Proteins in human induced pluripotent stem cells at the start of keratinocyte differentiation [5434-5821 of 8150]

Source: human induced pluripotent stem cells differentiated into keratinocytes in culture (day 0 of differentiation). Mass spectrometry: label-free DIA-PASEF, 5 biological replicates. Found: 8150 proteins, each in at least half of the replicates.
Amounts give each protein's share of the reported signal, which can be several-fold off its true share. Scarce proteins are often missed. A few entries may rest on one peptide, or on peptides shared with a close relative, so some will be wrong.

Gene name	Accession	Protein	Amount (ppm)
WIPF2	Q8TF74	WAS/WASL-interacting protein family member 2	18
RAB20	Q9NX57	Ras-related protein Rab-20	18
TSPAN14	Q8NG11	Tetraspanin-14	18
FAT2	Q9NYQ8	Protocadherin Fat 2	18
SUFU	Q9UMX1	Suppressor of fused homolog	18
INA	Q16352	Alpha-internexin	18
CEP43	O95684	Centrosomal protein 43	18
PDZD4	Q76G19	PDZ domain-containing protein 4	18
STRADA	Q7RTN6	STE20-related kinase adapter protein alpha	18
SLAIN2	Q9P270	SLAIN motif-containing protein 2	18
ITGA3	P26006	Integrin alpha-3	18
HSPBAP1	Q96EW2	HSPB1-associated protein 1	18
SRA1	Q9HD15	Steroid receptor RNA activator 1	18
LAMA1	P25391	Laminin subunit alpha-1	18
FOXK2	Q01167	Forkhead box protein K2	18
WDR37	Q9Y2I8	WD repeat-containing protein 37	18
MTF2	Q9Y483	Metal-response element-binding transcription factor 2	18
TINCR	A0A2R8Y7D0	Ubiquitin domain-containing protein TINCR	18
AMFR	Q9UKV5	E3 ubiquitin-protein ligase AMFR	18
COL6A2	P12110	Collagen alpha-2(VI) chain	18
L3MBTL2	Q969R5	Lethal(3)malignant brain tumor-like protein 2	18
NSD3	Q9BZ95	Histone-lysine N-methyltransferase NSD3	18
TAF9B	Q9HBM6	Transcription initiation factor TFIID subunit 9B	18
PHAF1	Q9BSU1	Phagosome assembly factor 1	18
CENPK	Q9BS16	Centromere protein K	18
DYNC2I2	Q96EX3	Cytoplasmic dynein 2 intermediate chain 2	18
CYP26A1	O43174	Cytochrome P450 26A1	18
EIF4ENIF1	Q9NRA8	Eukaryotic translation initiation factor 4E transporter	18
YIPF3	Q9GZM5	Protein YIPF3	18
TDG	Q13569	G/T mismatch-specific thymine DNA glycosylase	18
FABP6	P51161	Gastrotropin	18
NFX1	Q12986	Transcriptional repressor NF-X1	18
CA11	O75493	Carbonic anhydrase-related protein 11	18
CNNM2	Q9H8M5	Metal transporter CNNM2	18
TMEM104	Q8NE00	Transmembrane protein 104	18
FBN2	P35556	Fibrillin-2	18
SLC26A6	Q9BXS9	Solute carrier family 26 member 6	18
YPEL5	P62699	Protein yippee-like 5	18
RBIS	Q8N0T1	Ribosomal biogenesis factor	18
UNC93B1	Q9H1C4	Protein unc-93 homolog B1	17
BLTP3B	A0JNW5	Bridge-like lipid transfer protein family member 3B	17
PPM1F	P49593	Protein phosphatase 1F	17
SPR	P35270	Sepiapterin reductase	17
TERF2IP	Q9NYB0	Telomeric repeat-binding factor 2-interacting protein 1	17
MICAL2	O94851	[F-actin]-monooxygenase MICAL2	17
MICALL1	Q8N3F8	MICAL-like protein 1	17
OGFOD3	Q6PK18	2-oxoglutarate and iron-dependent oxygenase domain-containing protein 3	17
PBX2	P40425	Pre-B-cell leukemia transcription factor 2	17
COQ3	Q9NZJ6	Ubiquinone biosynthesis O-methyltransferase, mitochondrial	17
IFRD1	O00458	Interferon-related developmental regulator 1	17
PARP4	Q9UKK3	Protein mono-ADP-ribosyltransferase PARP4	17
ANKMY2	Q8IV38	Ankyrin repeat and MYND domain-containing protein 2	17
SREBF2	Q12772	Sterol regulatory element-binding protein 2	17
RND3	P61587	Rho-related GTP-binding protein RhoE	17
TRAPPC9	Q96Q05	Trafficking protein particle complex subunit 9	17
ZNF362	Q5T0B9	Zinc finger protein 362	17
SLC7A8	Q9UHI5	Large neutral amino acids transporter small subunit 2	17
RABGAP1L	Q5R372	Rab GTPase-activating protein 1-like	17
IFRD2	Q12894	Interferon-related developmental regulator 2	17
MAPKAP1	Q9BPZ7	Target of rapamycin complex 2 subunit MAPKAP1	17
RINT1	Q6NUQ1	RAD50-interacting protein 1	17
NANOGP1	Q8N7R0	Putative homeobox protein NANOG2	17
TENT4B	Q8NDF8	Terminal nucleotidyltransferase 4B	17
NEURL4	Q96JN8	Neuralized-like protein 4	17
NKTR	P30414	NK-tumor recognition protein	17
ZNF512B	Q96KM6	Zinc finger protein 512B	17
BRWD1	Q9NSI6	Bromodomain and WD repeat-containing protein 1	17
RIC8B	Q9NVN3	Chaperone Ric-8B	17
ABCB8	Q9NUT2	Mitochondrial potassium channel ATP-binding subunit	17
MCM8	Q9UJA3	DNA helicase MCM8	17
THEMIS2	Q5TEJ8	Protein THEMIS2	17
MALT1	Q9UDY8	Mucosa-associated lymphoid tissue lymphoma translocation protein 1	17
N4BP2	Q86UW6	NEDD4-binding protein 2	17
APOBEC3B	Q9UH17	DNA dC->dU-editing enzyme APOBEC-3B	17
SERPINE2	P07093	Glia-derived nexin	17
ADNP2	Q6IQ32	Activity-dependent neuroprotector homeobox protein 2	17
TBC1D10B	Q4KMP7	TBC1 domain family member 10B	17
POLE3	Q9NRF9	DNA polymerase epsilon subunit 3	17
PMS2	P54278	Mismatch repair endonuclease PMS2	17
NCOA2	Q15596	Nuclear receptor coactivator 2	17
LEPROTL1	O95214	Leptin receptor overlapping transcript-like 1	17
GPATCH8	Q9UKJ3	G patch domain-containing protein 8	17
ZNF3	P17036	Zinc finger protein 3	17
FERMT1	Q9BQL6	Fermitin family homolog 1	17
DTNBP1	Q96EV8	Dysbindin	17
WIPI2	Q9Y4P8	WD repeat domain phosphoinositide-interacting protein 2	17
MICU1	Q9BPX6	Calcium uptake protein 1, mitochondrial	17
SYVN1	Q86TM6	E3 ubiquitin-protein ligase synoviolin	17
MTERF3	Q96E29	Transcription termination factor 3, mitochondrial	17
KDM3A	Q9Y4C1	Lysine-specific demethylase 3A	17
MAP4K5	Q9Y4K4	Mitogen-activated protein kinase kinase kinase kinase 5	17
GGT3P/GGT1	A6NGU5	Putative glutathione hydrolase 3 proenzyme	17
CLDN3	O15551	Claudin-3	17
PRPF18	Q99633	Pre-mRNA-splicing factor 18	17
ETV6	P41212	Transcription factor ETV6	17
HID1	Q8IV36	Protein HID1	17
UBE2C	O00762	Ubiquitin-conjugating enzyme E2 C	17
ZNF292	O60281	Zinc finger protein 292	17
FNBP1	Q96RU3	Formin-binding protein 1	17
KIAA0930	Q6ICG6	Uncharacterized protein KIAA0930	17
LRRC1	Q9BTT6	Leucine-rich repeat-containing protein 1	17
SF3B5	Q9BWJ5	Splicing factor 3B subunit 5	17
DAB1	O75553	Disabled homolog 1	17
BCAS3	Q9H6U6	BCAS3 microtubule associated cell migration factor	17
NOL8	Q76FK4	Nucleolar protein 8	17
SIN3B	O75182	Paired amphipathic helix protein Sin3b	17
POMGNT1	Q8WZA1	Protein O-linked-mannose beta-1,2-N-acetylglucosaminyltransferase 1	17
LZIC	Q8WZA0	Protein LZIC	17
PAPSS2	O95340	Bifunctional 3'-phosphoadenosine 5'-phosphosulfate synthase 2	17
RNF7	Q9UBF6	RING-box protein 2	17
ALAD	P13716	Delta-aminolevulinic acid dehydratase	17
B4GALT1	P15291	Beta-1,4-galactosyltransferase 1	17
KANSL2	Q9H9L4	KAT8 regulatory NSL complex subunit 2	17
ZFYVE19	Q96K21	Abscission/NoCut checkpoint regulator	17
KCTD10	Q9H3F6	BTB/POZ domain-containing adapter for CUL3-mediated RhoA degradation protein 3	17
RNF34	Q969K3	E3 ubiquitin-protein ligase RNF34	17
DVL1	O14640	Segment polarity protein dishevelled homolog DVL-1	17
LRCH3	Q96II8	DISP complex protein LRCH3	17
FBXO3	Q9UK99	F-box only protein 3	17
IRF2BP2	Q7Z5L9	Interferon regulatory factor 2-binding protein 2	17
ARHGAP21	Q5T5U3	Rho GTPase-activating protein 21	17
HEATR5A	Q86XA9	HEAT repeat-containing protein 5A	17
TBC1D1	Q86TI0	TBC1 domain family member 1	17
ANKRD50	Q9ULJ7	Ankyrin repeat domain-containing protein 50	17
PIAS4	Q8N2W9	E3 SUMO-protein ligase PIAS4	17
WDR24	Q96S15	GATOR2 complex protein WDR24	17
RRN3	Q9NYV6	RNA polymerase I-specific transcription initiation factor RRN3	17
TRIM2	Q9C040	Tripartite motif-containing protein 2	17
EIF1AD	Q8N9N8	Probable RNA-binding protein EIF1AD	17
CNOT6	Q9ULM6	CCR4-NOT transcription complex subunit 6	17
STARD3NL	O95772	STARD3 N-terminal-like protein	17
ZNF649	Q9BS31	Zinc finger protein 649	17
MED18	Q9BUE0	Mediator of RNA polymerase II transcription subunit 18	17
KIT	P10721	Mast/stem cell growth factor receptor Kit	17
GAPDHS	O14556	Glyceraldehyde-3-phosphate dehydrogenase, testis-specific	17
ATXN3	P54252	Ataxin-3	17
PPFIBP2	Q8ND30	Liprin-beta-2	17
PUS3	Q9BZE2	tRNA pseudouridine(38/39) synthase	17
ZNHIT2	Q9UHR6	Zinc finger HIT domain-containing protein 2	17
WDR83	Q9BRX9	WD repeat domain-containing protein 83	17
MYH3	P11055	Myosin-3	17
ZZEF1	O43149	Zinc finger ZZ-type and EF-hand domain-containing protein 1	17
SUMF1	Q8NBK3	Formylglycine-generating enzyme	17
ANAPC10	Q9UM13	Anaphase-promoting complex subunit 10	17
VPS72	Q15906	Vacuolar protein sorting-associated protein 72 homolog	17
EPS8	Q12929	Epidermal growth factor receptor kinase substrate 8	17
FLCN	Q8NFG4	Folliculin	17
COQ7	Q99807	NADPH-dependent 3-demethoxyubiquinone 3-hydroxylase, mitochondrial	17
TMEM65	Q6PI78	Transmembrane protein 65	17
SLC27A6	Q9Y2P4	Long-chain fatty acid transport protein 6	17
FAM107B	Q9H098	Protein FAM107B	17
MAP3K20	Q9NYL2	Mitogen-activated protein kinase kinase kinase 20	17
PTTG1	O95997	Securin	17
TRUB2	O95900	Pseudouridylate synthase TRUB2, mitochondrial	17
MTRR	Q9UBK8	Methionine synthase reductase	17
UCK1	Q9HA47	Uridine-cytidine kinase 1	17
PIP4K2B	P78356	Phosphatidylinositol 5-phosphate 4-kinase type-2 beta	17
UBE2F	Q969M7	NEDD8-conjugating enzyme UBE2F	17
MTCL1	Q9Y4B5	Microtubule cross-linking factor 1	17
WHR1	P49842	Winged helix repair factor 1	17
TUT7	Q5VYS8	Terminal uridylyltransferase 7	17
IFT81	Q8WYA0	Intraflagellar transport protein 81 homolog	17
INTS12	Q96CB8	Integrator complex subunit 12	17
LYZ	P61626	Lysozyme C	17
MIEF2	Q96C03	Mitochondrial dynamics protein MID49	16
CHCHD2	Q9Y6H1	Coiled-coil-helix-coiled-coil-helix domain-containing protein 2	16
EMSY	Q7Z589	BRCA2-interacting transcriptional repressor EMSY	16
RAB39B	Q96DA2	Ras-related protein Rab-39B	16
TTF1	Q15361	Transcription termination factor 1	16
RMC1	Q96DM3	Regulator of MON1-CCZ1 complex	16
EDIL3	O43854	EGF-like repeat and discoidin I-like domain-containing protein 3	16
MSRA	Q9UJ68	Mitochondrial peptide methionine sulfoxide reductase	16
WDR25	Q64LD2	WD repeat-containing protein 25	16
GMNN	O75496	Geminin	16
EHD3	Q9NZN3	EH domain-containing protein 3	16
CHUK	O15111	Inhibitor of nuclear factor kappa-B kinase subunit alpha	16
N4BP1	O75113	NEDD4-binding protein 1	16
TULP3	O75386	Tubby-related protein 3	16
LIMD2	Q9BT23	LIM domain-containing protein 2	16
TRANK1	O15050	TPR and ankyrin repeat-containing protein 1	16
APOL2	Q9BQE5	Apolipoprotein L2	16
SENP1	Q9P0U3	Sentrin-specific protease 1	16
PDSS2	Q86YH6	All trans-polyprenyl-diphosphate synthase PDSS2	16
ZNF229	Q9UJW7	Zinc finger protein 229	16
SIX4	Q9UIU6	Homeobox protein SIX4	16
DNAAF10	Q96MX6	Dynein axonemal assembly factor 10	16
MAP1LC3A	Q9H492	Microtubule-associated protein 1 light chain 3 alpha	16
TAF5	Q15542	Transcription initiation factor TFIID subunit 5	16
EML1	O00423	Echinoderm microtubule-associated protein-like 1	16
TRIO	O75962	Triple functional domain protein	16
BRPF3	Q9ULD4	Bromodomain and PHD finger-containing protein 3	16
SDHC	Q99643	Succinate dehydrogenase cytochrome b560 subunit, mitochondrial	16
PPP1R13L	Q8WUF5	RelA-associated inhibitor	16
ENPP4	Q9Y6X5	Bis(5'-adenosyl)-triphosphatase ENPP4	16
HPDL	Q96IR7	4-hydroxyphenylpyruvate dioxygenase-like protein	16
ELP4	Q96EB1	Elongator complex protein 4	16
RBM45	Q8IUH3	RNA-binding protein 45	16
P3H2	Q8IVL5	Prolyl 3-hydroxylase 2	16
LPAR2	Q9HBW0	Lysophosphatidic acid receptor 2	16
SMDT1	Q9H4I9	Essential MCU regulator, mitochondrial	16
MT-CO3	P00414	Cytochrome c oxidase subunit 3	16
RIC1	Q4ADV7	Guanine nucleotide exchange factor subunit RIC1	16
ZNF143	P52747	Zinc finger protein 143	16
DPH1	Q9BZG8	2-(3-amino-3-carboxypropyl)histidine synthase subunit 1	16
MED30	Q96HR3	Mediator of RNA polymerase II transcription subunit 30	16
MCUR1	Q96AQ8	Mitochondrial calcium uniporter regulator 1	16
DTNA	Q9Y4J8	Dystrobrevin alpha	16
MTFR1	Q15390	Mitochondrial fission regulator 1	16
ACTR8	Q9H981	Actin-related protein 8	16
DUSP11	O75319	RNA/RNP complex-1-interacting phosphatase	16
SPPL2A	Q8TCT8	Signal peptide peptidase-like 2A	16
DCTN5	Q9BTE1	Dynactin subunit 5	16
HECTD3	Q5T447	E3 ubiquitin-protein ligase HECTD3	16
STXBP6	Q8NFX7	Syntaxin-binding protein 6	16
UBN2	Q6ZU65	Ubinuclein-2	16
SSC5D	A1L4H1	Soluble scavenger receptor cysteine-rich domain-containing protein SSC5D	16
WWC3	Q9ULE0	Protein WWC3	16
ZYG11B	Q9C0D3	Protein zyg-11 homolog B	16
SCN2A	Q99250	Sodium channel protein type 2 subunit alpha	16
COBL	O75128	Protein cordon-bleu	16
AMBRA1	Q9C0C7	Activating molecule in BECN1-regulated autophagy protein 1	16
GK	P32189	Glycerol kinase	16
TFAP4	Q01664	Transcription factor AP-4	16
ILRUN	Q9H6K1	Protein ILRUN	16
MAPK13	O15264	Mitogen-activated protein kinase 13	16
TBCK	Q8TEA7	TBC domain-containing protein kinase-like protein	16
JUND	P17535	Transcription factor JunD	16
PPP1R2	P41236	Protein phosphatase inhibitor 2	16
RNF113A	O15541	E3 ubiquitin-protein ligase RNF113A	16
NEDD8	Q15843	Ubiquitin-like protein NEDD8	16
IFT56	A0AVF1	Intraflagellar transport protein 56	16
RNF169	Q8NCN4	E3 ubiquitin-protein ligase RNF169	16
C17orf75	Q9HAS0	Protein Njmu-R1	16
CEP131	Q9UPN4	Centrosomal protein of 131 kDa	16
RAP1GAP2	Q684P5	Rap1 GTPase-activating protein 2	16
GCAT	O75600	2-amino-3-ketobutyrate coenzyme A ligase, mitochondrial	16
JAK1	P23458	Tyrosine-protein kinase JAK1	16
TASOR2	Q5VWN6	Protein TASOR 2	16
APPL2	Q8NEU8	DCC-interacting protein 13-beta	16
LONP2	Q86WA8	Lon protease homolog 2, peroxisomal	16
APBB1	O00213	Amyloid beta precursor protein binding family B member 1	16
ZFP64	Q9NTW7	Zinc finger protein 64	16
HERC1	Q15751	Probable E3 ubiquitin-protein ligase HERC1	16
CAPN7	Q9Y6W3	Calpain-7	16
GSDME	O60443	Gasdermin-E	16
MOB3A	Q96BX8	MOB kinase activator 3A	16
MAPK7	Q13164	Mitogen-activated protein kinase 7	16
DHDDS	Q86SQ9	Dehydrodolichyl diphosphate synthase complex subunit DHDDS	16
CUZD1	Q86UP6	CUB and zona pellucida-like domain-containing protein 1	16
C19orf53	Q9UNZ5	Leydig cell tumor 10 kDa protein homolog	16
MTFMT	Q96DP5	Methionyl-tRNA formyltransferase, mitochondrial	16
CTSF	Q9UBX1	Cathepsin F	16
C2orf49	Q9BVC5	Ashwin	16
KLHL18	O94889	Kelch-like protein 18	16
CUL7	Q14999	Cullin-7	16
MYH11	P35749	Myosin-11	16
ZNF780B	Q9Y6R6	Zinc finger protein 780B	16
SRF	P11831	Serum response factor	16
SLC38A10	Q9HBR0	Solute carrier family 38 member 10	16
GCC1	Q96CN9	GRIP and coiled-coil domain-containing protein 1	16
ATF7IP2	Q5U623	Activating transcription factor 7-interacting protein 2	16
ACTL6B	O94805	Actin-like protein 6B	16
MYH15	Q9Y2K3	Myosin-15	16
ZNF318	Q5VUA4	Zinc finger protein 318	16
TGM3	Q08188	Protein-glutamine gamma-glutamyltransferase E	16
NLRP7	Q8WX94	NACHT, LRR and PYD domains-containing protein 7	16
MIS18BP1	Q6P0N0	Mis18-binding protein 1	16
MIS18A	Q9NYP9	Protein Mis18-alpha	16
CASP9	P55211	Caspase-9	16
SOCS6	O14544	Suppressor of cytokine signaling 6	16
TPGS1	Q6ZTW0	Tubulin polyglutamylase complex subunit 1	16
RPS6KA4	O75676	Ribosomal protein S6 kinase alpha-4	16
YIPF4	Q9BSR8	Protein YIPF4	16
VARS2	Q5ST30	Valine--tRNA ligase, mitochondrial	16
VEZT	Q9HBM0	Vezatin	16
ASPM	Q8IZT6	Abnormal spindle-like microcephaly-associated protein	16
TMF1	P82094	TATA element modulatory factor	16
SUV39H1	O43463	Histone-lysine N-methyltransferase SUV39H1	16
FAM47B	Q8NA70	Protein FAM47B	16
GEN1	Q17RS7	Flap endonuclease GEN homolog 1	16
FOXO3	O43524	Forkhead box protein O3	16
LRIG2	O94898	Leucine-rich repeats and immunoglobulin-like domains protein 2	16
CXorf38	Q8TB03	Uncharacterized protein CXorf38	16
POLR3E	Q9NVU0	DNA-directed RNA polymerase III subunit RPC5	16
TRIM13	O60858	E3 ubiquitin-protein ligase TRIM13	16
STX10	O60499	Syntaxin-10	16
SLC33A1	O00400	Acetyl-coenzyme A transporter 1	16
PRAG1	Q86YV5	Inactive tyrosine-protein kinase PRAG1	16
GAL3ST3	Q96A11	Galactose-3-O-sulfotransferase 3	16
SIPA1	Q96FS4	Signal-induced proliferation-associated protein 1	16
CMBL	Q96DG6	Carboxymethylenebutenolidase homolog	16
RPH3A	Q9Y2J0	Rabphilin-3A	16
RABEP2	Q9H5N1	Rab GTPase-binding effector protein 2	16
CCHCR1	Q8TD31	Coiled-coil alpha-helical rod protein 1	16
HYCC1	Q9BYI3	Hyccin	16
PDPK1	O15530	3-phosphoinositide-dependent protein kinase 1	16
BLTP2	Q14667	Bridge-like lipid transfer protein family member 2	16
SLC9A1	P19634	Sodium/hydrogen exchanger 1	16
PITPNM1	O00562	Membrane-associated phosphatidylinositol transfer protein 1	16
DNMBP	Q6XZF7	Dynamin-binding protein	16
OSBPL7	Q9BZF2	Oxysterol-binding protein-related protein 7	16
TENM3	Q9P273	Teneurin-3	16
STON2	Q8WXE9	Stonin-2	16
DVL3	Q92997	Segment polarity protein dishevelled homolog DVL-3	16
BMPR1A	P36894	Bone morphogenetic protein receptor type-1A	16
DYSF	O75923	Dysferlin	16
SALL3	Q9BXA9	Sal-like protein 3	16
TCP11L1	Q9NUJ3	T-complex protein 11-like protein 1	16
RBM38	Q9H0Z9	RNA-binding protein 38	16
KIF13A	Q9H1H9	Kinesin-like protein KIF13A	16
TCTN3	Q6NUS6	Tectonic-3	16
SULT1A1	P50225	Sulfotransferase 1A1	16
TYW5	A2RUC4	tRNA wybutosine-synthesizing protein 5	16
FASTKD3	Q14CZ7	FAST kinase domain-containing protein 3, mitochondrial	16
ICE2	Q659A1	Little elongation complex subunit 2	16
CCNT2	O60583	Cyclin-T2	16
IFT172	Q9UG01	Intraflagellar transport protein 172 homolog	16
TNRC6B	Q9UPQ9	Trinucleotide repeat-containing gene 6B protein	16
ZNF277	Q9NRM2	Zinc finger protein 277	16
HLA-H	P01893	Putative HLA class I histocompatibility antigen, alpha chain H	16
TADA1	Q96BN2	Transcriptional adapter 1	16
RXRA	P19793	Retinoic acid receptor RXR-alpha	16
ARHGAP26	Q9UNA1	Rho GTPase-activating protein 26	15
CIAO3	Q9H6Q4	Cytosolic iron-sulfur assembly component 3	15
PRPF40B	Q6NWY9	Pre-mRNA-processing factor 40 homolog B	15
CDR2L	Q86X02	Cerebellar degeneration-related protein 2-like	15
STAP2	Q9UGK3	Signal-transducing adaptor protein 2	15
MAX	P61244	Protein max	15
PRMT9	Q6P2P2	Protein arginine N-methyltransferase 9	15
KMT2A	Q03164	Histone-lysine N-methyltransferase 2A	15
BAHCC1	Q9P281	BAH and coiled-coil domain-containing protein 1	15
PKN3	Q6P5Z2	Serine/threonine-protein kinase N3	15
EIF2AK3	Q9NZJ5	Eukaryotic translation initiation factor 2-alpha kinase 3	15
SLC38A7	Q9NVC3	Sodium-coupled neutral amino acid transporter 7	15
BECN1	Q14457	Beclin-1	15
PEX13	Q92968	Peroxisomal membrane protein PEX13	15
RBMXL2	O75526	RNA-binding motif protein, X-linked-like-2	15
RICTOR	Q6R327	Rapamycin-insensitive companion of mTOR	15
EIPR1	Q53HC9	EARP and GARP complex-interacting protein 1	15
XPR1	Q9UBH6	Solute carrier family 53 member 1	15
CEP78	Q5JTW2	Centrosomal protein of 78 kDa	15
COX5A	P20674	Cytochrome c oxidase subunit 5A, mitochondrial	15
SETD2	Q9BYW2	Histone-lysine N-methyltransferase SETD2	15
CWC25	Q9NXE8	Pre-mRNA-splicing factor CWC25 homolog	15
ZKSCAN3	Q9BRR0	Zinc finger protein with KRAB and SCAN domains 3	15
ZNF608	Q9ULD9	Zinc finger protein 608	15
SLC25A29	Q8N8R3	Mitochondrial basic amino acids transporter	15
PLCG2	P16885	1-phosphatidylinositol 4,5-bisphosphate phosphodiesterase gamma-2	15
TSPAN9	O75954	Tetraspanin-9	15
YIPF2	Q9BWQ6	Protein YIPF2	15
PCBD2	Q9H0N5	Pterin-4-alpha-carbinolamine dehydratase 2	15
ELMO1	Q92556	Engulfment and cell motility protein 1	15
PTRHD1	Q6GMV3	Putative peptidyl-tRNA hydrolase PTRHD1	15
MCRIP1	C9JLW8	Mapk-regulated corepressor-interacting protein 1	15
PRR11	Q96HE9	Proline-rich protein 11	15
CLN8	Q9UBY8	Protein CLN8	15
SBF1	O95248	Myotubularin-related protein 5	15
ING4	Q9UNL4	Inhibitor of growth protein 4	15
NOTCH1	P46531	Neurogenic locus notch homolog protein 1	15
TNS3	Q68CZ2	Tensin-3	15
TRIM59	Q8IWR1	Tripartite motif-containing protein 59	15
PRELID3A	Q96N28	PRELI domain containing protein 3A	15
MTMR4	Q9NYA4	Phosphatidylinositol-3,5-bisphosphate 3-phosphatase MTMR4	15
DECR2	Q9NUI1	Peroxisomal 2,4-dienoyl-CoA reductase [(3E)-enoyl-CoA-producing]	15
RGS10	O43665	Regulator of G-protein signaling 10	15
ZNF761	Q86XN6	Zinc finger protein 761	15
RNF121	Q9H920	E3 ubiquitin ligase RNF121	15
CRELD2	Q6UXH1	Protein disulfide isomerase CRELD2	15
BCL10	O95999	B-cell lymphoma/leukemia 10	15
NFYA	P23511	Nuclear transcription factor Y subunit alpha	15
C9orf72	Q96LT7	Guanine nucleotide exchange factor C9orf72	15
URGCP	Q8TCY9	Up-regulator of cell proliferation	15
PLXDC2	Q6UX71	Plexin domain-containing protein 2	15
ADAT2	Q7Z6V5	tRNA-specific adenosine deaminase 2	15
MYCBP2	O75592	E3 ubiquitin-protein ligase MYCBP2	15
HROB	Q8N3J3	Homologous recombination OB-fold protein	15
HMGCR	P04035	3-hydroxy-3-methylglutaryl-coenzyme A reductase	15
ALS2	Q96Q42	Alsin	15
MIB1	Q86YT6	E3 ubiquitin-protein ligase MIB1	15
CALCOCO2	Q13137	Calcium-binding and coiled-coil domain-containing protein 2	15
KPTN	Q9Y664	KICSTOR complex protein kaptin	15
NOS1AP	O75052	Carboxyl-terminal PDZ ligand of neuronal nitric oxide synthase protein	15
DHX34	Q14147	Probable ATP-dependent RNA helicase DHX34	15
CDCP1	Q9H5V8	CUB domain-containing protein 1	15
URI1	O94763	Unconventional prefoldin RPB5 interactor 1	15
BCL2L1	Q07817	Bcl-2-like protein 1	15
CTU2	Q2VPK5	Cytoplasmic tRNA 2-thiolation protein 2	15
PI4K2B	Q8TCG2	Phosphatidylinositol 4-kinase type 2-beta	15